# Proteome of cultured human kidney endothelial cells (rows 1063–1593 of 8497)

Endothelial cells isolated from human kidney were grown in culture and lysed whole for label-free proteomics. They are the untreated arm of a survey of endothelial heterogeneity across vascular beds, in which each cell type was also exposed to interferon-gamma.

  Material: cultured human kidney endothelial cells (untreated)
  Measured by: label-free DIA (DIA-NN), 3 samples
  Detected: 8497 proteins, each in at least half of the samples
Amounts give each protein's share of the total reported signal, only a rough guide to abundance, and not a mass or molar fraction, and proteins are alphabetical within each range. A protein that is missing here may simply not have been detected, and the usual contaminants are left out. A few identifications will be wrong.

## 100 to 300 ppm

| Symbol | Protein |
| --- | --- |
| ABCE1 | ATP-binding cassette sub-family E member 1 |
| ABCF1 | ATP-binding cassette sub-family F member 1 |
| ACAA2 | 3-ketoacyl-CoA thiolase, mitochondrial |
| ACADM | Medium-chain specific acyl-CoA dehydrogenase, mitochondrial |
| ACE | Angiotensin-converting enzyme |
| ACIN1 | Apoptotic chromatin condensation inducer in the nucleus |
| ACO1 | Cytoplasmic aconitate hydratase |
| ACO2 | Aconitate hydratase, mitochondrial |
| ADK | Adenosine kinase |
| AHSA1 | Activator of 90 kDa heat shock protein ATPase homolog 1 |
| AKR7A2 | Aflatoxin B1 aldehyde reductase member 2 |
| ALDH6A1 | Methylmalonate-semialdehyde/malonate-semialdehyde dehydrogenase [acylating], mitochondrial |
| ALDH9A1 | 4-trimethylaminobutyraldehyde dehydrogenase |
| ANXA7 | Annexin A7 |
| AP2A2 | AP-2 complex subunit alpha-2 |
| AP3S1 | AP-3 complex subunit sigma-1 |
| APLP2 | Amyloid beta precursor like protein 2 |
| APP | Amyloid-beta precursor protein |
| ARF6 | ADP-ribosylation factor 6 |
| ARHGAP1 | Rho GTPase-activating protein 1 |
| ARHGAP18 | Rho GTPase-activating protein 18 |
| ATP2B4 | Plasma membrane calcium-transporting ATPase 4 |
| ATP5F1EP2 | ATP synthase subunit epsilon-like protein, mitochondrial |
| ATP5MK | ATP synthase F(0) complex subunit k, mitochondrial |
| ATP6V1E1 | V-type proton ATPase subunit E 1 |
| ATP6V1G1 | V-type proton ATPase subunit G 1 |
| BCAT1 | Branched-chain-amino-acid aminotransferase, cytosolic |
| BGN | Biglycan |
| BLVRA | Biliverdin reductase A |
| BMPR2 | Bone morphogenetic protein receptor type-2 |
| BOLA2 | BolA-like protein 2 |
| BTF3 | Transcription factor BTF3 |
| BTF3L4 | Transcription factor BTF3 homolog 4 |
| BUB3 | Mitotic checkpoint protein BUB3 |
| C1QTNF5 | Complement C1q tumor necrosis factor-related protein 5 |
| CAVIN3 | Caveolae-associated protein 3 |
| CBX3 | Chromobox protein homolog 3 |
| CD81 | CD81 antigen |
| CELF1 | CUGBP Elav-like family member 1 |
| CHMP2A | Charged multivesicular body protein 2a |
| COL1A1 | Collagen alpha-1(I) chain |
| COL4A2 | Collagen alpha-2(IV) chain |
| COPE | Coatomer subunit epsilon |
| COPS2 | COP9 signalosome complex subunit 2 |
| COX7A2 | Cytochrome c oxidase subunit 7A2, mitochondrial |
| CPNE1 | Copine-1 |
| CPPED1 | Serine/threonine-protein phosphatase CPPED1 |
| CRYZ | Quinone oxidoreductase |
| CSNK2A1 | Casein kinase II subunit alpha |
| CYB5B | Cytochrome b5 type B |
| CYFIP1 | Cytoplasmic FMR1-interacting protein 1 |
| DDX23 | Probable ATP-dependent RNA helicase DDX23 |
| DDX42 | ATP-dependent RNA helicase DDX42 |
| DEK | Protein DEK |
| DENR | Density-regulated protein |
| DERL1 | Derlin-1 |
| DNAJC10 | DnaJ homolog subfamily C member 10 |
| DNAJC8 | DnaJ homolog subfamily C member 8 |
| DNM2 | Dynamin-2 |
| DPP3 | Dipeptidyl peptidase 3 |
| DTYMK | Thymidylate kinase |
| DYNC1LI1 | Cytoplasmic dynein 1 light intermediate chain 1 |
| DYNC1LI2 | Cytoplasmic dynein 1 light intermediate chain 2 |
| ECHS1 | Enoyl-CoA hydratase, mitochondrial |
| ECPAS | Proteasome adapter and scaffold protein ECM29 |
| EEF1E1 | Eukaryotic translation elongation factor 1 epsilon-1 |
| EFEMP1 | EGF-containing fibulin-like extracellular matrix protein 1 |
| EFTUD2 | 116 kDa U5 small nuclear ribonucleoprotein component |
| EI24 | Etoposide-induced protein 2.4 homolog |
| EIF3L | Eukaryotic translation initiation factor 3 subunit L |
| EIF4A2 | Eukaryotic initiation factor 4A-II |
| EIF5 | Eukaryotic translation initiation factor 5 |
| ELOC | Elongin-C |
| EMD | Emerin |
| ENAH | Protein enabled homolog |
| EPB41L3 | Band 4.1-like protein 3 |
| EXOC4 | Exocyst complex component 4 |
| FEN1 | Flap endonuclease 1 |
| FIS1 | Mitochondrial fission 1 protein |
| FKBP4 | Peptidyl-prolyl cis-trans isomerase FKBP4 |
| FKBP9 | Peptidyl-prolyl cis-trans isomerase FKBP9 |
| FLII | Protein flightless-1 homolog |
| FLOT2 | Flotillin-2 |
| FTH1 | Ferritin heavy chain |
| FUBP3 | Far upstream element-binding protein 3 |
| G3BP2 | Ras GTPase-activating protein-binding protein 2 |
| GAR1 | H/ACA ribonucleoprotein complex subunit 1 |
| GBP5 | Guanylate-binding protein 5 |
| GLS | Glutaminase kidney isoform, mitochondrial |
| GM2A | Ganglioside GM2 activator |
| GNA11 | Guanine nucleotide-binding protein subunit alpha-11 |
| GNPDA1 | Glucosamine-6-phosphate deaminase 1 |
| GPX8 | Probable glutathione peroxidase 8 |
| GRB2 | Growth factor receptor-bound protein 2 |
| GRPEL1 | GrpE protein homolog 1, mitochondrial |
| H1-10 | Histone H1.10 |
| HAGH | Hydroxyacylglutathione hydrolase, mitochondrial |
| HEBP1 | Heme-binding protein 1 |
| HEBP2 | Heme-binding protein 2 |
| HMGB2 | High mobility group protein B2 |
| HMGB3 | High mobility group protein B3 |
| HNRNPUL1 | Heterogeneous nuclear ribonucleoprotein U-like protein 1 |
| HPRT1 | Hypoxanthine-guanine phosphoribosyltransferase |
| HSD17B12 | Very-long-chain 3-oxoacyl-CoA reductase |
| HSPA4L | Heat shock 70 kDa protein 4L |
| HSPH1 | Heat shock protein 105 kDa |
| HUWE1 | E3 ubiquitin-protein ligase HUWE1 |
| IER3IP1 | Immediate early response 3-interacting protein 1 |
| IGF2BP2 | Insulin-like growth factor 2 mRNA-binding protein 2 |
| IPO4 | Importin-4 |
| IPO9 | Importin-9 |
| IRGQ | Immunity-related GTPase family Q protein |
| ITGAV | Integrin alpha-V |
| JPT2 | Jupiter microtubule associated homolog 2 |
| JUP | Junction plakoglobin |
| KIF2A | Kinesin-like protein KIF2A |
| KIF5B | Kinesin-1 heavy chain |
| KLC1 | Kinesin light chain 1 |
| KPNA4 | Importin subunit alpha-3 |
| KPNA5/KPNA6/KPNA1 | Importin subunit alpha-6 |
| LAMC1 | Laminin subunit gamma-1 |
| LAMTOR1 | Ragulator complex protein LAMTOR1 |
| LAMTOR5 | Ragulator complex protein LAMTOR5 |
| LARP1 | La-related protein 1 |
| LBR | Delta(14)-sterol reductase LBR |
| LGALS9 | Galectin-9 |
| LMAN1 | Protein ERGIC-53 |
| LSM7 | U6 snRNA-associated Sm-like protein LSm7 |
| LUC7L2 | Putative RNA-binding protein Luc7-like 2 |
| MACF1 | Microtubule-actin cross-linking factor 1, isoforms 1/2/3/4/5 |
| MAGED2 | Melanoma-associated antigen D2 |
| MAGOH/MAGOHB | Protein mago nashi homolog |
| MAN2B1 | Lysosomal alpha-mannosidase |
| MAP1S | Microtubule-associated protein 1S |
| MAP4K4 | Mitogen-activated protein kinase kinase kinase kinase 4 |
| MBOAT7 | Membrane-bound acylglycerophosphatidylinositol O-acyltransferase MBOAT7 |
| MDK | Midkine |
| ME2 | NAD-dependent malic enzyme, mitochondrial |
| MICAL2 | [F-actin]-monooxygenase MICAL2 |
| MRPL12 | Large ribosomal subunit protein bL12m |
| MT-CO1 | Cytochrome c oxidase subunit 1 |
| MYADM | Myeloid-associated differentiation marker |
| MYDGF | Myeloid-derived growth factor |
| NACC1 | Nucleus accumbens-associated protein 1 |
| NCKAP1 | Nck-associated protein 1 |
| NDRG1 | Protein NDRG1 |
| NDUFA8 | NADH dehydrogenase [ubiquinone] 1 alpha subcomplex subunit 8 |
| NDUFA9 | NADH dehydrogenase [ubiquinone] 1 alpha subcomplex subunit 9, mitochondrial |
| NDUFS1 | NADH-ubiquinone oxidoreductase 75 kDa subunit, mitochondrial |
| NDUFS3 | NADH dehydrogenase [ubiquinone] iron-sulfur protein 3, mitochondrial |
| NDUFS8 | NADH dehydrogenase [ubiquinone] iron-sulfur protein 8, mitochondrial |
| NFS1 | Cysteine desulfurase |
| NIPSNAP1 | Protein NipSnap homolog 1 |
| NIPSNAP2 | Protein NipSnap homolog 2 |
| NMT1 | Glycylpeptide N-tetradecanoyltransferase 1 |
| NPC1 | NPC intracellular cholesterol transporter 1 |
| NPLOC4 | Nuclear protein localization protein 4 homolog |
| NSDHL | Sterol-4-alpha-carboxylate 3-dehydrogenase, decarboxylating |
| NUCB1 | Nucleobindin-1 |
| OSTF1 | Osteoclast-stimulating factor 1 |
| OXSR1 | Serine/threonine-protein kinase OSR1 |
| P3H1 | Prolyl 3-hydroxylase 1 |
| PABPC4 | Polyadenylate-binding protein 4 |
| PAPSS1 | Bifunctional 3'-phosphoadenosine 5'-phosphosulfate synthase 1 |
| PAPSS2 | Bifunctional 3'-phosphoadenosine 5'-phosphosulfate synthase 2 |
| PCBD1 | Pterin-4-alpha-carbinolamine dehydratase |
| PCYOX1 | Prenylcysteine oxidase 1 |
| PDHA1 | Pyruvate dehydrogenase E1 component subunit alpha, somatic form, mitochondrial |
| PDHB | Pyruvate dehydrogenase E1 component subunit beta, mitochondrial |
| PDXK | Pyridoxal kinase |
| PFAS | Phosphoribosylformylglycinamidine synthase |
| PFDN1 | Prefoldin subunit 1 |
| PFDN2 | Prefoldin subunit 2 |
| PFN2 | Profilin-2 |
| PGM3 | Phosphoacetylglucosamine mutase |
| PHPT1 | 14 kDa phosphohistidine phosphatase |
| PIR | Pirin |
| PITPNA | Phosphatidylinositol transfer protein alpha isoform |
| PLP2 | Proteolipid protein 2 |
| PLPBP | Pyridoxal phosphate homeostasis protein |
| PML | Protein PML |
| PNN | Pinin |
| PNPO | Pyridoxine-5'-phosphate oxidase |
| POLR2B | DNA-directed RNA polymerase II subunit RPB2 |
| PPM1G | Protein phosphatase 1G |
| PPP2R2A | Serine/threonine-protein phosphatase 2A 55 kDa regulatory subunit B alpha isoform |
| PRAF2 | PRA1 family protein 2 |
| PREP | Prolyl endopeptidase |
| PRKAR2A | cAMP-dependent protein kinase type II-alpha regulatory subunit |
| PRMT5 | Protein arginine N-methyltransferase 5 |
| PSMA4 | Proteasome subunit alpha type-4 |
| PSMB5 | Proteasome subunit beta type-5 |
| PSMD14 | 26S proteasome non-ATPase regulatory subunit 14 |
| PSMD3 | 26S proteasome non-ATPase regulatory subunit 3 |
| PSME3 | Proteasome activator complex subunit 3 |
| PSME4 | Proteasome activator complex subunit 4 |
| RAB1C/RAB1B | Putative Ras-related protein Rab-1C |
| RAB6A | Ras-related protein Rab-6A |
| RAD21 | Double-strand-break repair protein rad21 homolog |
| RANGAP1 | Ran GTPase-activating protein 1 |
| RER1 | Protein RER1 |
| RHOG | Rho-related GTP-binding protein RhoG |
| RO60 | RNA-binding protein RO60 |
| RPE | Ribulose-phosphate 3-epimerase |
| RPL36AL | Ribosomal protein eL42-like |
| SAMM50 | Sorting and assembly machinery component 50 homolog |
| SDHB | Succinate dehydrogenase [ubiquinone] iron-sulfur subunit, mitochondrial |
| SELENOF | Selenoprotein F |
| SERPINB1 | Leukocyte elastase inhibitor |
| SF3A2 | Splicing factor 3A subunit 2 |
| SH3PXD2B | SH3 and PX domain-containing protein 2B |
| SLC25A1 | Tricarboxylate transport protein, mitochondrial |
| SMAP | Small acidic protein |
| SMS | Spermine synthase |
| SNAP23 | Synaptosomal-associated protein 23 |
| SNRPA1 | U2 small nuclear ribonucleoprotein A' |
| SNRPC | U1 small nuclear ribonucleoprotein C |
| SPCS3 | Signal peptidase complex subunit 3 |
| SQOR | Sulfide:quinone oxidoreductase, mitochondrial |
| SRSF10 | Serine/arginine-rich splicing factor 10 |
| STING1 | Stimulator of interferon genes protein |
| STT3B | Dolichyl-diphosphooligosaccharide--protein glycosyltransferase subunit STT3B |
| SUN2 | SUN domain-containing protein 2 |
| SUPT16H | FACT complex subunit SPT16 |
| TAPBP | Tapasin |
| TARDBP | TAR DNA-binding protein 43 |
| TARS3/TARS1 | Threonine--tRNA ligase 2, cytoplasmic |
| TAX1BP3 | Tax1-binding protein 3 |
| TFRC | Transferrin receptor protein 1 |
| THRAP3 | Thyroid hormone receptor-associated protein 3 |
| THYN1 | Thymocyte nuclear protein 1 |
| TJP2 | Tight junction protein 2 |
| TMEM30A | Cell cycle control protein 50A |
| TNKS1BP1 | 182 kDa tankyrase-1-binding protein |
| TOMM22 | Mitochondrial import receptor subunit TOM22 homolog |
| TOR3A | Torsin-3A |
| TRA2B | Transformer-2 protein homolog beta |
| TRMT112 | Multifunctional methyltransferase subunit TRM112-like protein |
| TRMT61A | tRNA (adenine(58)-N(1))-methyltransferase catalytic subunit TRMT61A |
| TUBG1 | Tubulin gamma-1 chain |
| UBA6 | Ubiquitin-like modifier-activating enzyme 6 |
| UBAP2L | Ubiquitin-associated protein 2-like |
| UBE2Z | Ubiquitin-conjugating enzyme E2 Z |
| UCHL3 | Ubiquitin carboxyl-terminal hydrolase isozyme L3 |
| UFC1 | Ubiquitin-fold modifier-conjugating enzyme 1 |
| UPF1 | Regulator of nonsense transcripts 1 |
| UQCRC2 | Cytochrome b-c1 complex subunit 2, mitochondrial |
| VPS29 | Vacuolar protein sorting-associated protein 29 |
| WASF2 | Actin-binding protein WASF2 |
| WDR77 | Methylosome protein WDR77 |
| XPNPEP1 | Xaa-Pro aminopeptidase 1 |
| XPO1 | Exportin-1 |
| YKT6 | Synaptobrevin homolog YKT6 |
| ZNF185 | Zinc finger protein 185 |
| ZNF207 | BUB3-interacting and GLEBS motif-containing protein ZNF207 |
| ZRANB2 | Zinc finger Ran-binding domain-containing protein 2 |
| ZW10 | Centromere/kinetochore protein zw10 homolog |
| ZZEF1 | Zinc finger ZZ-type and EF-hand domain-containing protein 1 |

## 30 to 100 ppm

| Gene | Description |
| --- | --- |
| AAMDC | Mth938 domain-containing protein |
| ABCF2 | ATP-binding cassette sub-family F member 2 |
| ABRACL | Costars family protein ABRACL |
| ADAR | Double-stranded RNA-specific adenosine deaminase |
| ADD3 | Gamma-adducin |
| AFG2B | ATPase family gene 2 protein homolog B |
| AKAP12 | A-kinase anchor protein 12 |
| ALDH1A2 | Retinal dehydrogenase 2 |
| ALDH3A2 | Aldehyde dehydrogenase family 3 member A2 |
| AP1M1 | AP-1 complex subunit mu-1 |
| APOE | Apolipoprotein E |
| ARHGAP17 | Rho GTPase-activating protein 17 |
| ARHGEF1 | Rho guanine nucleotide exchange factor 1 |
| ARNT | Aryl hydrocarbon receptor nuclear translocator |
| ARPP19 | cAMP-regulated phosphoprotein 19 |
| ARRB1 | Beta-arrestin-1 |
| ASCC3 | Activating signal cointegrator 1 complex subunit 3 |
| ASNS | Asparagine synthetase [glutamine-hydrolyzing] |
| ASPH | Aspartyl/asparaginyl beta-hydroxylase |
| ATAD3B/ATAD3A | ATPase family AAA domain-containing protein 3B |
| ATXN2L | Ataxin-2-like protein |
| B2M | Beta-2-microglobulin |
| BAG6 | Large proline-rich protein BAG6 |
| BCAT2 | Branched-chain-amino-acid aminotransferase, mitochondrial |
| BIN1 | Myc box-dependent-interacting protein 1 |
| BLVRB | Flavin reductase (NADPH) |
| CACYBP | Calcyclin-binding protein |
| CAPG | Macrophage-capping protein |
| CARHSP1 | Calcium-regulated heat-stable protein 1 |
| CARM1 | Histone-arginine methyltransferase CARM1 |
| CASP7 | Caspase-7 |
| CAT | Catalase |
| CBX1 | Chromobox protein homolog 1 |
| CCDC47 | PAT complex subunit CCDC47 |
| CCDC6 | Coiled-coil domain-containing protein 6 |
| CD276 | CD276 antigen |
| CDC5L | Cell division cycle 5-like protein |
| CDH13 | Cadherin-13 |
| CEPT1 | Choline/ethanolaminephosphotransferase 1 |
| CHCHD2 | Coiled-coil-helix-coiled-coil-helix domain-containing protein 2 |
| CHORDC1 | Cysteine and histidine-rich domain-containing protein 1 |
| CLNS1A | Methylosome subunit pICln |
| CNP | 2',3'-cyclic-nucleotide 3'-phosphodiesterase |
| COX6A1 | Cytochrome c oxidase subunit 6A1, mitochondrial |
| CPOX | Oxygen-dependent coproporphyrinogen-III oxidase, mitochondrial |
| CSDE1 | Cold shock domain-containing protein E1 |
| CSNK1A1 | Casein kinase I isoform alpha |
| CTNNBL1 | Beta-catenin-like protein 1 |
| CTPS1 | CTP synthase 1 |
| CZIB | CXXC motif containing zinc binding protein |
| DAB2 | Disabled homolog 2 |
| DCTN3 | Dynactin subunit 3 |
| DDX19A/DDX19B | ATP-dependent RNA helicase DDX19A |
| DLAT | Dihydrolipoyllysine-residue acetyltransferase component of pyruvate dehydrogenase complex, mitochondrial |
| DNAJA1 | DnaJ homolog subfamily A member 1 |
| DNAJA2 | DnaJ homolog subfamily A member 2 |
| DNPEP | Aspartyl aminopeptidase |
| DNPH1 | 5-hydroxymethyl-dUMP N-hydrolase |
| DRG1 | Developmentally-regulated GTP-binding protein 1 |
| EBP | 3-beta-hydroxysteroid-Delta(8),Delta(7)-isomerase |
| ECI2 | Enoyl-CoA delta isomerase 2 |
| EFL1 | Elongation factor-like GTPase 1 |
| EIF3I | Eukaryotic translation initiation factor 3 subunit I |
| EIF3J | Eukaryotic translation initiation factor 3 subunit J |
| ELMO1 | Engulfment and cell motility protein 1 |
| ENTPD1 | Ectonucleoside triphosphate diphosphohydrolase 1 |
| EPB41L2 | Band 4.1-like protein 2 |
| EPHA2 | Ephrin type-A receptor 2 |
| EPHX1 | Epoxide hydrolase 1 |
| ERAP1 | Endoplasmic reticulum aminopeptidase 1 |
| ERAP2 | Endoplasmic reticulum aminopeptidase 2 |
| ERO1A | ERO1-like protein alpha |
| FAM114A1 | Protein NOXP20 |
| FAM162A | Protein FAM162A |
| FBN1 | Fibrillin-1 |
| FCGRT | IgG receptor FcRn large subunit p51 |
| FLOT1 | Flotillin-1 |
| GALE | UDP-glucose 4-epimerase |
| GALNT2 | Polypeptide N-acetylgalactosaminyltransferase 2 |
| GCN1 | Stalled ribosome sensor GCN1 |
| GLTP | Glycolipid transfer protein |
| GNAQ | Guanine nucleotide-binding protein G(q) subunit alpha |
| GNL1 | Guanine nucleotide-binding protein-like 1 |
| GORASP2 | Golgi reassembly-stacking protein 2 |
| GOT1 | Aspartate aminotransferase, cytoplasmic |
| GPX4 | Phospholipid hydroperoxide glutathione peroxidase GPX4 |
| GSDMD | Gasdermin-D |
| GYS1 | Glycogen [starch] synthase, muscle |
| HACD3 | Very-long-chain (3R)-3-hydroxyacyl-CoA dehydratase 3 |
| HAS1 | Hyaluronan synthase 1 |
| HCFC1 | Host cell factor 1 |
| HDAC2 | Histone deacetylase 2 |
| HGS | Hepatocyte growth factor-regulated tyrosine kinase substrate |
| HIP1R | Huntingtin-interacting protein 1-related protein |
| HLA-H/HLA-A | Putative HLA class I histocompatibility antigen, alpha chain H |
| HOMER3 | Homer protein homolog 3 |
| HSPA12B | Heat shock 70 kDa protein 12B |
| HTRA2 | Serine protease HTRA2, mitochondrial |
| HYI | Putative hydroxypyruvate isomerase |
| IDE | Insulin-degrading enzyme |
| IDH3A | Isocitrate dehydrogenase [NAD] subunit alpha, mitochondrial |
| IGF2BP1 | Insulin-like growth factor 2 mRNA-binding protein 1 |
| INF2 | Inverted formin-2 |
| ITGB3 | Integrin beta-3 |
| KRT18 | Keratin, type I cytoskeletal 18 |
| KRT7 | Keratin, type II cytoskeletal 7 |
| LAMA4 | Laminin subunit alpha-4 |
| LETM1 | Mitochondrial proton/calcium exchanger protein |
| LRRC47 | Leucine-rich repeat-containing protein 47 |
| LSM6 | U6 snRNA-associated Sm-like protein LSm6 |
| LZIC | Protein LZIC |
| MCM3 | DNA replication licensing factor MCM3 |
| MCM5 | DNA replication licensing factor MCM5 |
| MOB1B/MOB1A | MOB kinase activator 1B |
| MPST | 3-mercaptopyruvate sulfurtransferase |
| MRPL15 | Large ribosomal subunit protein uL15m |
| MRPL17 | Large ribosomal subunit protein bL17m |
| MRPL45 | Large ribosomal subunit protein mL45 |
| MRPS34 | Small ribosomal subunit protein mS34 |
| MTA2 | Metastasis-associated protein MTA2 |
| MTAP | S-methyl-5'-thioadenosine phosphorylase |
| MTHFD1L | Monofunctional C1-tetrahydrofolate synthase, mitochondrial |
| MYBBP1A | Myb-binding protein 1A |
| MYCT1 | Myc target protein 1 |
| MYEF2 | Myelin expression factor 2 |
| NAE1 | NEDD8-activating enzyme E1 regulatory subunit |
| NAGA | Alpha-N-acetylgalactosaminidase |
| NASP | Nuclear autoantigenic sperm protein |
| NAT10 | RNA cytidine acetyltransferase |
| NCOR2 | Nuclear receptor corepressor 2 |
| NDC80 | Kinetochore protein NDC80 homolog |
| NDRG3 | Protein NDRG3 |
| NDUFA13 | NADH dehydrogenase [ubiquinone] 1 alpha subcomplex subunit 13 |
| NDUFA2 | NADH dehydrogenase [ubiquinone] 1 alpha subcomplex subunit 2 |
| NDUFAB1 | Acyl carrier protein, mitochondrial |
| NDUFB1 | NADH dehydrogenase [ubiquinone] 1 beta subcomplex subunit 1 |
| NDUFB11 | NADH dehydrogenase [ubiquinone] 1 beta subcomplex subunit 11, mitochondrial |
| NDUFB3 | NADH dehydrogenase [ubiquinone] 1 beta subcomplex subunit 3 |
| NDUFB9 | NADH dehydrogenase [ubiquinone] 1 beta subcomplex subunit 9 |
| NDUFC2 | NADH dehydrogenase [ubiquinone] 1 subunit C2 |
| NDUFS7 | NADH dehydrogenase [ubiquinone] iron-sulfur protein 7, mitochondrial |
| NDUFV1 | NADH dehydrogenase [ubiquinone] flavoprotein 1, mitochondrial |
| NOP2 | 28S rRNA (cytosine(4447)-C(5))-methyltransferase |
| NOP56 | Nucleolar protein 56 |
| NOVA1/NOVA2 | RNA-binding protein Nova-1 |
| NOVA2 | RNA-binding protein Nova-2 |
| NPTN | Neuroplastin |
| NRP1 | Neuropilin-1 |
| NUBP1 | Cytosolic Fe-S cluster assembly factor NUBP1 |
| NUDCD1 | NudC domain-containing protein 1 |
| NUDT5 | ADP-sugar pyrophosphatase |
| NUP205 | Nuclear pore complex protein Nup205 |
| NUP214 | Nuclear pore complex protein Nup214 |
| NUP50 | Nuclear pore complex protein Nup50 |
| NUP98 | Nuclear pore complex protein Nup98-Nup96 |
| P4HA1 | Prolyl 4-hydroxylase subunit alpha-1 |
| P4HA2 | Prolyl 4-hydroxylase subunit alpha-2 |
| PABPN1 | Polyadenylate-binding protein 2 |
| PACSIN2 | Protein kinase C and casein kinase substrate in neurons protein 2 |
| PAK3/PAK1/PAK2 | Serine/threonine-protein kinase PAK 3 |
| PALMD | Palmdelphin |
| PARVA | Alpha-parvin |
| PDAP1 | 28 kDa heat- and acid-stable phosphoprotein |
| PDCD4 | Programmed cell death protein 4 |
| PFDN5 | Prefoldin subunit 5 |
| PFKM | ATP-dependent 6-phosphofructokinase, muscle type |
| PGM2L1 | Glucose 1,6-bisphosphate synthase |
| PGP | Glycerol-3-phosphate phosphatase |
| PHGDH | D-3-phosphoglycerate dehydrogenase |
| PIN1 | Peptidyl-prolyl cis-trans isomerase NIMA-interacting 1 |
| PITRM1 | Presequence protease, mitochondrial |
| PLCG1 | 1-phosphatidylinositol 4,5-bisphosphate phosphodiesterase gamma-1 |
| PLXND1 | Plexin-D1 |
| PPIC | Peptidyl-prolyl cis-trans isomerase C |
| PPIL1 | Peptidyl-prolyl cis-trans isomerase-like 1 |
| PPP1R12A | Protein phosphatase 1 regulatory subunit 12A |
| PPP1R7 | Protein phosphatase 1 regulatory subunit 7 |
| PPT1 | Palmitoyl-protein thioesterase 1 |
| PQBP1 | Polyglutamine-binding protein 1 |
| PRPF40A | Pre-mRNA-processing factor 40 homolog A |
| PRPF6 | Pre-mRNA-processing factor 6 |
| PSAT1 | Phosphoserine aminotransferase |
| PSME2 | Proteasome activator complex subunit 2 |
| PTK2 | Focal adhesion kinase 1 |
| QDPR | Dihydropteridine reductase |
| RAB13 | Ras-related protein Rab-13 |
| RAB14 | Ras-related protein Rab-14 |
| RAB1A | Ras-related protein Rab-1A |
| RAB2A/RAB2B | Ras-related protein Rab-2A |
| RAB32 | Ras-related protein Rab-32 |
| RAB5B | Ras-related protein Rab-5B |
| RABIF | Guanine nucleotide exchange factor MSS4 |
| RAI14 | Ankycorbin |
| RALB | Ras-related protein Ral-B |
| RAP1GDS1 | Rap1 GTPase-GDP dissociation stimulator 1 |
| RCC2 | Protein RCC2 |
| RELA | Transcription factor p65 |
| RIC8A | Chaperone Ric-8A |
| RMDN3 | Regulator of microtubule dynamics protein 3 |
| RPA2 | Replication protein A 32 kDa subunit |
| RRM1 | Ribonucleoside-diphosphate reductase large subunit |
| RTN3 | Reticulon-3 |
| SAE1 | SUMO-activating enzyme subunit 1 |
| SAFB | Scaffold attachment factor B1 |
| SDHA | Succinate dehydrogenase [ubiquinone] flavoprotein subunit, mitochondrial |
| SEC16A | Protein transport protein Sec16A |
| SEC24C | Protein transport protein Sec24C |
| SEC24D | Protein transport protein Sec24D |
| SEPTIN11 | Septin-11 |
| SERPINB2 | Plasminogen activator inhibitor 2 |
| SERPINB8 | Serpin B8 |
| SF3A1 | Splicing factor 3A subunit 1 |
| SF3B6 | Splicing factor 3B subunit 6 |
| SGTA | Small glutamine-rich tetratricopeptide repeat-containing protein alpha |
| SH3GLB1 | Endophilin-B1 |
| SHANK3 | SH3 and multiple ankyrin repeat domains protein 3 |
| SLC16A1 | Monocarboxylate transporter 1 |
| SLC16A3 | Monocarboxylate transporter 4 |
| SLC1A5 | Neutral amino acid transporter B(0) |
| SLC25A22 | Mitochondrial glutamate carrier 1 |
| SLC3A2 | Amino acid transporter heavy chain SLC3A2 |
| SLX9 | Ribosome biogenesis protein SLX9 homolog |
| SNCG | Gamma-synuclein |
| SNX2 | Sorting nexin-2 |
| SNX9 | Sorting nexin-9 |
| SOD2 | Superoxide dismutase [Mn], mitochondrial |
| SORD | Sorbitol dehydrogenase |
| SP100 | Nuclear autoantigen Sp-100 |
| SPCS2 | Signal peptidase complex subunit 2 |
| SRP19 | Signal recognition particle 19 kDa protein |
| SRPX | Sushi repeat-containing protein SRPX |
| SRSF2 | Serine/arginine-rich splicing factor 2 |
| STARD3NL | STARD3 N-terminal-like protein |
| STAT1 | Signal transducer and activator of transcription 1-alpha/beta |
| STAT3 | Signal transducer and activator of transcription 3 |
| STAU1 | Double-stranded RNA-binding protein Staufen homolog 1 |
| SUGT1 | Protein SGT1 homolog |
| SULT1B1 | Sulfotransferase 1B1 |
| SYNM | Synemin |
| TBCB | Tubulin-folding cofactor B |
| TCIRG1 | V-type proton ATPase 116 kDa subunit a 3 |
| TFAM | Transcription factor A, mitochondrial |
| TFG | Protein TFG |
| TIAL1 | Nucleolysin TIAR |
| TIE1 | Tyrosine-protein kinase receptor Tie-1 |
| TIPRL | TIP41-like protein |
| TJP1 | Tight junction protein 1 |
| TM9SF4 | Transmembrane 9 superfamily member 4 |
| TMED5 | Transmembrane emp24 domain-containing protein 5 |
| TMEM109 | Voltage-gated monoatomic cation channel TMEM109 |
| TMEM165 | Putative divalent cation/proton antiporter TMEM165 |
| TMEM201 | Transmembrane protein 201 |
| TMX1 | Thioredoxin-related transmembrane protein 1 |
| TMX3 | Protein disulfide-isomerase TMX3 |
| TOMM40 | Mitochondrial import receptor subunit TOM40 homolog |
| TP53BP1 | TP53-binding protein 1 |
| TRAP1 | Heat shock protein 75 kDa, mitochondrial |
| TRAPPC3 | Trafficking protein particle complex subunit 3 |
| TTC1 | Tetratricopeptide repeat protein 1 |
| UAP1L1 | UDP-N-acetylhexosamine pyrophosphorylase-like protein 1 |
| UBA3 | NEDD8-activating enzyme E1 catalytic subunit |
| UBE2E1/UBE2E3/UBE2E2 | Ubiquitin-conjugating enzyme E2 E1 |
| UBXN1 | UBX domain-containing protein 1 |
| UGDH | UDP-glucose 6-dehydrogenase |
| UQCRC1 | Cytochrome b-c1 complex subunit 1, mitochondrial |
| USP25 | Ubiquitin carboxyl-terminal hydrolase 25 |
| VAMP2/VAMP3 | Vesicle-associated membrane protein 2 |
| VAMP3 | Vesicle-associated membrane protein 3 |
| VKORC1 | Vitamin K epoxide reductase complex subunit 1 |
| VMA21 | Vacuolar ATPase assembly integral membrane protein VMA21 |
| VPS41 | Vacuolar protein sorting-associated protein 41 homolog |
| XRN1 | 5'-3' exoribonuclease 1 |
| ZNF706 | Zinc finger protein 706 |